## LCAT, Phosphatidylcholine-sterol acyltransferase, Homo sapiens

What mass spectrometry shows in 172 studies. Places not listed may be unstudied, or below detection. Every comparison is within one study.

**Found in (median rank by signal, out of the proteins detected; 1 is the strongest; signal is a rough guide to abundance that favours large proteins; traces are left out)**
• IVF culture medium — no. 34 of 88 (1 study)
• follicular fluid — no. 250 of 980 (1 study)
• cerebrospinal fluid — no. 220 of 720 (28 studies, middle half 180 to 290)
• blood serum — no. 190 of 400 (22 studies, middle half 150 to 220)
• blood plasma — no. 180 of 370 (50 studies, middle half 150 to 200)
• synovial fluid — no. 230 of 490 (1 study)
• surgical drain fluid — no. 480 of 1700 (1 study)
• urine — no. 390 of 1100 (11 studies, middle half 270 to 450)
• outer annulus fibrosus — no. 470 of 1500 (1 study)
• cardiac microtissues — no. 670 of 2800 (1 study)
• amniotic fluid — no. 540 of 1700 (2 studies, 420 to 670)
• blood — no. 450 of 950 (1 study)
• dermal interstitial fluid — no. 330 of 480 (1 study)
• aqueous humor — no. 500 of 1100 (3 studies, 460 to 900)
• sonicate fluid — no. 500 of 1000 (1 study)
• pancreatic β-like cell spheroids — no. 820 of 2400 (1 study)
• vitreous humor — no. 430 of 640 (1 study)
• drain fluid — no. 740 of 1500 (1 study)
• CD4+CCR6+ T cells — no. 1700 of 5000 (1 study)
• mural thrombus — no. 1000 of 1700 (1 study)
• bile — no. 1100 of 2000 (2 studies, 940 to 1300)
• aortic valve — no. 1600 of 3800 (1 study)
• bronchoalveolar lavage fluid — no. 1200 of 1800 (1 study)
• carotid atherosclerotic plaque — no. 1900 of 4400 (1 study)
• uterine fluid — no. 1700 of 2400 (1 study)
• breast — no. 3200 of 7300 (1 study)
• naive T cells — no. 3600 of 5400 (1 study)
• liver — no. 4100 of 6600 (2 studies, 3400 to 4800)
• liver metastasis — no. 4800 of 7000 (1 study)

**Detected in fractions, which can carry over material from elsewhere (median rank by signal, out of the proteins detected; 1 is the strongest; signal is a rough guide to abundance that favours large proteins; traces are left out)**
• blood plasma, HDL — no. 34 of 200 (1 study)
• cerebrospinal fluid, extracellular vesicles — no. 160 of 1300 (1 study)
• blood serum, depleted of abundant proteins — no. 130 of 740 (7 studies, 45 to 220)
• primary NK cells, extracellular vesicles — no. 200 of 1700 (1 study)
• urine, extracellular vesicles — no. 220 of 1700 (3 studies, 180 to 220)
• blood plasma, depleted of abundant proteins — no. 160 of 760 (19 studies, middle half 120 to 220)
• 786-O cells, extracellular vesicles — no. 180 of 690 (1 study)
• blood plasma, extracellular vesicles — no. 340 of 1700 (2 studies, 210 to 470)
• cerebrospinal fluid, bead-enriched fraction — no. 330 of 1500 (1 study)

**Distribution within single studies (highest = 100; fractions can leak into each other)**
• fractions of MDA-MB-231 cells: small extracellular vesicles 100, large extracellular vesicles 80

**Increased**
• blood plasma of children | MIS-C fully recovered vs MIS-C acute stage | 2.2-fold (n=8)
• human K562 chronic myeloid leukemia cells and their imatinib-resistant derivative ImR | imatinib-resistant ImR vs parental K562, both drug-free | 1.7-fold (n=4)
• human ReNcell neural stem cells differentiated into neurons | day 3 vs day 0 of neuronal induction, 2D culture | 1.5-fold (n=2)
• tissue-engineered human veins | reconditioning with whole blood vs decellularized | 6.4-fold (n=15)

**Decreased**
• adrenal gland tissue from children | adrenocortical tumour vs normal adrenal tissue | 2.1-fold (n=32)
• blood plasma of infants | biliary atresia vs healthy controls | 2.2-fold (n=9)
• serum from human adults | ARDS vs healthy controls | 2.6-fold (n=5)
• surgically resected breast tissue from patients with triple-negative breast cancer | triple-negative breast tumor vs matched adjacent non-tumor tissue | 3.4-fold (n=9)
• proliferative early-passage human IMR90 lung fibroblasts | Inflachromene (5 days) vs untreated | 6.8-fold (n=3)
• human hiPSC-derived Ngn2-induced neurons vs human hiPSCs | Ngn2-induced neurons (18 days) vs hiPSCs | 27-fold (n=2)
• liver tissue from patients with hepatocellular carcinoma | hepatocellular carcinoma tumor vs adjacent non-tumor tissue | 2.6-fold (n=124)
• postoperative abdominal drain fluid from patients after pancreatic surgery | postoperative leakage vs no leakage, day 3 after surgery | 1.6-fold (n=14)
• urine of adult people | CKD stage 5 vs healthy controls | 2.5-fold (n=6)
• urine of adult people | CKD stage 5 vs CKD stage 1 | 2.8-fold (n=9)

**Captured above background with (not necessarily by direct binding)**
• streptavidin-bead pull-downs from pooled human blood plasma | OxPAPC liposome pull-down vs PAPC liposome pull-down, urea eluate | 4.9-fold (n=3)
• streptavidin-bead pull-downs from pooled human blood plasma | OxPAPC liposome pull-down vs PAPC liposome pull-down, SDS eluate | 2.5-fold (n=3)